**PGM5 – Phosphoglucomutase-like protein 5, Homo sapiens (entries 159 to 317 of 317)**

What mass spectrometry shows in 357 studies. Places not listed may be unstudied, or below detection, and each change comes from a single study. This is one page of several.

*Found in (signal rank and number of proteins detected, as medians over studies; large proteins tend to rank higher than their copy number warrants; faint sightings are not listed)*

KURAMOCHI cells; #3000 of 5100 (1 study)
iPSC-derived cardioids; #2900 of 4600 (1 study)
glioblastoma cells; #3600 of 7200 (3 studies, 960 to 4000)
iPSC-derived midbrain progenitor cells; #3500 of 6700 (1 study)
ovarian tumor; #3700 of 7300 (3 studies, 2500 to 5800)
skull bone marrow; #2800 of 4300 (1 study)
valve interstitial cells; #3800 of 7600 (1 study)
fibroblasts (Homo sapiens with Human betaherpesvirus 5); #3600 of 6900 (1 study)
pancreatic islets; #3000 of 4700 (3 studies, 2000 to 4700)
GAMG cells; #3800 of 7400 (1 study)
pleura; #3400 of 5500 (1 study)
breast tumor; #3500 of 5800 (2 studies, 3000 to 4000)
LGG275 astrocytoma cells; #3400 of 5300 (1 study)
anterior lens capsule; #3400 of 5500 (1 study)
frontal cortex; #3400 of 5500 (2 studies, 2200 to 4700)
head and neck squamous cell carcinoma tumor; #4500 of 9200 (1 study)
A549 cells; #4400 of 8700 (4 studies, 1000 to 5100)
medulloblastoma; #4300 of 8200 (1 study)
medulloblastoma tumor; #4300 of 8300 (1 study)
HepG2 cells; #4000 of 7300 (2 studies, 3500 to 4600)
white matter; #3900 of 6900 (1 study)
IMR-90 cells; #4200 of 7500 (1 study)
synovial fibroblasts; #3800 of 6000 (1 study)
colon goblet cells; #4000 of 6800 (1 study)
MCF-7 cells; #4400 of 8100 (4 studies, 1700 to 5000)
liver endothelial cells; #4700 of 8400 (1 study)
cerebral cortex; #4000 of 6100 (2 studies, 3700 to 4200)
MDA-MB-231 cells; #4400 of 7300 (3 studies, 3700 to 6300)
jejunal enteroids; #4300 of 6700 (1 study)
metastatic pancreatic ductal adenocarcinoma tumor; #4500 of 7000 (1 study)
D283 Med cells; #5200 of 9600 (1 study)
SK-MEL-28 cells; #5600 of 11000 (1 study)
SW620 cells; #4400 of 6500 (1 study)
exocrine pancreas; #4500 of 6700 (1 study)
kidney tubular epithelial cells; #5200 of 9200 (1 study)
COR-L24 cells; #5000 of 8500 (1 study)
gastric cancer cell lines; #4800 of 7500 (1 study)
prefrontal cortex; #5100 of 8500 (1 study)
HEK293 cells; #4700 of 7200 (2 studies, 4600 to 4800)
embryoid bodies; #5300 of 9000 (1 study)
U2OS cells; #5300 of 8800 (2 studies)
LS1034 cells; #5200 of 7900 (1 study)
HCT116 cells; #5600 of 8300 (1 study)
iPSC-derived neural cells; #5700 of 8300 (1 study)
MDA-MB-468 cells; #6600 of 11000 (1 study)
NCI-H660 cells; #6400 of 9500 (1 study)
Merkel cell carcinoma xenograft tumor (Homo sapiens with Mus musculus); #6900 of 11000 (1 study)

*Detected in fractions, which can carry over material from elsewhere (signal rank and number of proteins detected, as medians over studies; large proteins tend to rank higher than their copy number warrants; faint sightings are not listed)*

aorta, anion exchange late peak; #83 of 1200 (1 study)
aorta, whole extract; #110 of 1200 (1 study)
aorta, heparin cation exchange peak; #130 of 1900 (1 study)
aorta, anion exchange early peak; #120 of 1200 (1 study)
lung, soluble fraction; #430 of 2300 (1 study)
retina, lysis buffer extract; #950 of 4400 (1 study)
cerebral cortex, microvessels; #1400 of 6100 (1 study)
LS1034 cells, culture medium; #1500 of 5700 (1 study)
engineered vascular tissue, ECM-enriched extract (guanidine); #1800 of 7800 (1 study)

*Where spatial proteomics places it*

cytosol; iPSC-CMs

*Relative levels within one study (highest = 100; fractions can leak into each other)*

pleura cancer cell lines 100, urinary tract cancer cells 30, thyroid cancer cells 25, stomach cancer cell lines 22, down to haematopoietic and lymphoid cancer cell lines 7
SK-BR-3 cells 100, LCC2 cells 20, HCC1937 cells 18, BT-549 cells 18, down to HCC70 cells 13
HCC1937 cells 100, BT-549 cells 93, SUM185PE cells 46, HCC1599 cells 45, down to MDA-MB-453 cells 39
A375 cells 100, RPMI-7951 cells 89, SK-MEL-3 cells 37, G-361 cells 33, down to SK-MEL-1 cells 10
foreskin fibroblasts 100
mature scar 100, fibroblastic foci 39, lung alveoli 31
stromal vascular fraction 100, white adipose tissue 52, adipocytes 23
RPE1 cells 100, U2OS cells 26, HEK293T cells 5, HCT116 cells 2
SW1990 cells 100, AsPC-1 cells 12, HPAC cells 11
gastric tumor stroma 100, gastric tumor tissue immune cells 19, gastric tumor tissue 4

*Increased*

human ASC/TERT1 adipose-derived mesenchymal stem cells carrying an empty vector; osteogenic induction for 14 days vs growth medium (day 0), mock control cells: 2.9x (n=3)
human cerebral organoids derived from stem cells; day 43 vs day 0 of differentiation: 2.6x (n=4)
human cerebral organoids derived from stem cells; day 70 vs day 0 of differentiation: 4x (n=4)
human cerebral organoids derived from stem cells; day 120 vs day 0 of differentiation: 5.4x (n=4)
embryoid bodies differentiated from human H9 embryonic stem cells vs human H9 embryonic stem cells; embryoid body differentiation vs undifferentiated stem cells: 2.7x (n=3)
esophageal biopsies from humans; Barrett's esophagus vs normal esophagus: 2.9x (n=5)
frontal cortex tissue homogenates from human donors; cerebral amyloid angiopathy vs non-demented controls (Braak 0-3): 1.7x (n=5)
human HEK293 cells; ATP5F1B knockout vs wild type: 1.6x (n=3)
human HEK cells with inducible His-tagged SPG7; doxycycline-induced SPG7 E409Q vs uninduced (DMSO): 1.5x (n=5)
CD34-positive hematopoietic stem cells from mobilized peripheral blood of healthy donors, expanded in vitro; 14 days on 3D PDMS scaffolds vs day 0: 4.3x (n=4)
human embryonic stem cell-derived skeletal muscle myotubes (GENEA016 line) differentiated in culture; testosterone, follistatin and myokine cocktail combined vs untreated: 1.9x (n=3)
human embryonic stem cell-derived skeletal muscle myotubes (GENEA016 line) differentiated in culture; follistatin vs untreated: 2.3x (n=3)
human hTERT RPE-1 retinal pigment epithelial cells; ionizing radiation-induced senescence vs proliferating cells: 4.2x (n=4)
NP-40-insoluble fraction of human IMR90 lung fibroblasts; replicative senescent vs proliferative: 1.8x (n=4)
NP-40-insoluble fraction of human IMR90 lung fibroblasts; replicative senescent vs proliferative, both ATP-supplemented: 1.7x (n=4)
NP-40-soluble fraction of human IMR90 lung fibroblasts; replicative senescent vs proliferative: 1.9x (n=4)
NP-40-soluble fraction of human IMR90 lung fibroblasts; replicative senescent vs proliferative, both ATP-supplemented: 2.1x (n=4)
total lysate of human IMR90 lung fibroblasts; replicative senescent vs proliferative: 1.8x (n=4)
proliferative early-passage human IMR90 lung fibroblasts; DMAG-17 (3 days) vs untreated: 1.7x (n=3)
proliferative early-passage human IMR90 lung fibroblasts; serum starvation (0.01% FBS, 1 day) vs complete medium: 1.7x (n=3)
human IMR90 lung fibroblasts; replicative senescent vs proliferative cells: 1.5x (n=4)
human IMR90 lung fibroblasts; replicative senescence vs proliferative cells: 2x (n=4)
human IMR90 lung fibroblasts; replicative senescence vs proliferative: 2x (n=4)
human IMR90 lung fibroblasts; replicative senescence vs proliferative, both treated with 8 uM Bortezomib for 4 h: 2.1x (n=4)
human iPSC-derived cardiomyocytes; day 60 vs day 5 of maturation, wild type: 110x (n=3)
human iPSC-derived cardiomyocytes; day 60 vs day 5 of maturation, cTnC D65A mutant: 24x (n=3)
human JMSU1 bladder cancer cells; erdafitinib-resistant vs parental: quantified only in resistant (n=3)
kidney organoids differentiated from human induced pluripotent stem cells; day 34 vs day 22 of differentiation: 2.7x (n=3)
human MCF-7 breast cancer cells; Melbourne Medium vs conventional DMEM, both in 2D culture: 3.8x (n=4)
human MCF7 breast cancer cells; tamoxifen-resistant (TAMR) vs parental, both serum-starved and unstimulated: 2.6x (n=3)
human MCF7 breast cancer cells; tamoxifen-resistant (TAMR) cells with 4-hydroxytamoxifen vs parental cells in normal medium: 2.7x (n=3)
primary human myotubes differentiated in culture from skeletal muscle myoblasts in serum-free medium; day 10 vs day 1 of differentiation, without IGF1: 1.9x (n=4)
primary human myotubes differentiated in culture from skeletal muscle myoblasts in serum-free medium; day 10 vs day 1 of differentiation, with IGF1: 2.1x (n=4)
formalin-fixed paraffin-embedded pancreas tissue from people; pancreatoblastoma vs normal: 5.3x (n=9)
formalin-fixed paraffin-embedded pancreas tissue from people; pancreatoblastoma vs acinar cell carcinoma: 4.9x (n=10)
human ReNcell neural stem cells differentiated into neurons; day 3 vs day 0 of neuronal induction, 2D culture: 2.5x (n=2)
human ReNcell neural stem cells differentiated into neurons; day 8 vs day 0 of neuronal induction, 2D culture: 5.3x (n=2)
human ReNcell neural stem cells differentiated into neurons; day 18 vs day 0 of neuronal induction, 2D culture: 4.4x (n=2)
human ReNcell neural stem cells differentiated into neurons; day 3 vs day 0 of neuronal induction, 3D culture: 2.4x (n=2); this study has 2 more such comparisons
right ventricular myocardium of human hearts; HFrEF with right ventricular dysfunction vs non-failing donor hearts: 1.5x (n=10)
human RPE1 cells arrested in G1 with palbociclib; palbociclib 6 days vs 2 days: 1.4x (n=3)
human RPE1 cells arrested in G1 with palbociclib; palbociclib alone (enlarged) vs palbociclib plus Torin1 for 6 days: 2x (n=3)
human RPE1 cells arrested in G1 with palbociclib; enlarged cells vs contact-inhibited cells, both in palbociclib for 6 days: 2x (n=3)
formalin-fixed paraffin-embedded soft tissue sarcoma tumours from patients; leiomyosarcoma vs undifferentiated pleomorphic sarcoma: 2.8x (n=10)
chromatin fraction of human U2OS ARH3 knockout cells; olaparib vs DMSO, both ARH3 knockout with 90 min H2O2: 1.7x (n=4)
primary human umbilical vein endothelial cells (HUVEC); 1 mM glyoxal (48 h) vs untreated: 2x (n=4)
human WI-38 fibroblast cells; aging vs control: 2.3x

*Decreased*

human A549 lung epithelial cells carrying an ISG15-promoter Renilla reporter (AIR cells); IFN-beta deltaS13 10x vs mock: 1.7x (n=3)
ascending colon biopsies from pediatric patients; Crohn's disease affected area vs control: 2.8x (n=32)
surgically resected breast tissue from patients with triple-negative breast cancer; triple-negative breast tumor vs matched adjacent non-tumor tissue: 3.8x (n=9)
human carotid artery tissue; complicated lesion vs atheromatous plaque: quantified only in Atheroma (n=5)
formalin-fixed paraffin-embedded tissue from colorectal cancer patients; primary colorectal cancer tumour vs normal colon tissue: 9.5x (n=16)
colon tissue of patients with metastatic colorectal cancer; primary colorectal carcinoma vs normal adjacent mucosa: 6.3x (n=4)
colon tissue from colorectal cancer patients; colorectal cancer tumor vs adjacent normal tissue: 6.6x (n=45)
colorectal adenocarcinoma tissue of colorectal cancer patients vs colonic mucosa of colorectal cancer patients; colorectal adenocarcinoma vs matched benign colonic mucosa: 2.8x (n=15)
microdissected parenchymal regions of pancreas from pancreatic ductal adenocarcinoma patients; neoplastic parenchyma vs histologically healthy acinar parenchyma: 2.2x (n=9)
human HDMB03 Group 3 medulloblastoma cells; SMARCA4 knockdown vs control: 1.5x (n=4)
human HEK293T cells; chronic heat stress 39 °C for 1 day vs 37 °C, wild type: 1.7x (n=3)
human induced pluripotent stem cells 201B7 vs human dermal fibroblasts HDF1388 in culture; iPSC 201B7 vs parental dermal fibroblasts: quantified only in Fibroblasts (n=3)
infrarenal abdominal aorta tissue from human adults; aneurysm tissue without thrombus vs control aorta: 9.2x (n=5)
small extracellular vesicles from the supernatant of human iPSC-derived astrocytes; TNFα and IL-1β stimulation (14 days) vs unstimulated: 2x (n=5)
human jejunal enteroids derived from adult stem cells; apical-out suspension culture vs Matrigel culture, both in differentiation medium for 6 days: 7.4x (n=4)
human K029A melanoma cells; chronic BRAF-inhibitor resistant vs parental, both DMSO-treated: 14x (n=3)
liver tissue from patients with hepatocellular carcinoma; hepatocellular carcinoma tumor vs adjacent non-tumor tissue: 3.2x (n=124)
liver tissue of patients with metastatic colorectal cancer vs colon tissue of patients with metastatic colorectal cancer; liver metastasis vs normal adjacent colon mucosa: 34x (n=4)
lung tissue of non-small cell lung cancer patients; lung tumor vs normal tumor-adjacent tissue: 3x (n=25)
early-stage non-small cell lung cancer tumours; squamous cell carcinoma vs adenocarcinoma: 1.4x (n=32)
early-stage non-small cell lung cancer tumours; large cell carcinoma vs adenocarcinoma: 1.7x (n=22)
human MCF7 breast cancer cells; long-term estrogen-deprived (LTED) vs parental, both serum-starved and unstimulated: 2.3x (n=3)
human MCF7 breast cancer cells; long-term estrogen deprivation vs parental regular medium: 3.1x (n=3)
human PC-3 prostate cancer cells; long-term zinc treatment vs untreated: 3.1x (n=3)
full-thickness skin biopsies from leg wounds of healthy older adults; 7 days after wounding vs 1 day after wounding: 1.6x (n=14)
human U251 glioblastoma cells under continuous temozolomide treatment; temozolomide for 6 days vs untreated: 2.1x (n=5)
human U251 glioblastoma cells under continuous temozolomide treatment; temozolomide for 10 days vs untreated: 2.2x (n=5)
human U251 glioblastoma cells under continuous temozolomide treatment; temozolomide for 13 days vs untreated: 1.6x (n=5)
human U251 glioblastoma cells under continuous temozolomide treatment; temozolomide for 21 days vs untreated: 2.6x (n=5)
human U-2 OS osteosarcoma cells; 32 °C vs 37 °C in CPSF6 knockdown cells: 1.6x (n=4)

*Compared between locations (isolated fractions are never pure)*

Homo sapiens; embryonal carcinoma cells vs foreskin fibroblasts: quantified only in Fibroblasts (n=3)
Homo sapiens; primary adipocytes vs stromal vascular fraction: 4.4x lower (n=7)
Homo sapiens; embryonic stem cells vs foreskin fibroblasts: quantified only in Fibroblasts (n=3)
laser-capture microdissected formalin-fixed lung tissue from humans; fibroblastic foci vs IPF alveoli: 14x higher (n=12)
Homo sapiens; tumor cell regions vs cancer-associated fibroblast regions: 24x lower (n=3)
laser-microdissected formalin-fixed paraffin-embedded lung sections from people with idiopathic pulmonary fibrosis; blood vessels vs alveoli: 7.7x higher (n=3)
Homo sapiens; stroma vs tumor epithelium: 23x higher (n=15)
Homo sapiens skeletal muscle; type II vs type I fibers, before training: 3.1x lower (n=12)
Homo sapiens skeletal muscle; type II vs type I fibers, before training: 2.4x lower (n=12)
Homo sapiens skeletal muscle fibers; fast-twitch vs slow-twitch fibers, before training: 5.2x lower (n=5)
Homo sapiens; tumor cell compartment vs stroma compartment, primary tumor: quantified only in Primary stroma (n=12)
Homo sapiens; fibroblast-like synoviocytes vs mesenchymal stromal cells: 62x higher (n=5)
Homo sapiens; type 2 vs type 1 fibres, before training: 2.3x lower (n=4)
Homo sapiens; whole adipose tissue vs stromal vascular fraction: 1.6x lower (n=7)

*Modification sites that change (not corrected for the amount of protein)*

S122 phosphorylation (Q15124): human RPE1 epithelial cells; DYRK1B-SFB overexpression (doxycycline, 36 h) vs DYRK1B control line: 1.8x higher (n=2)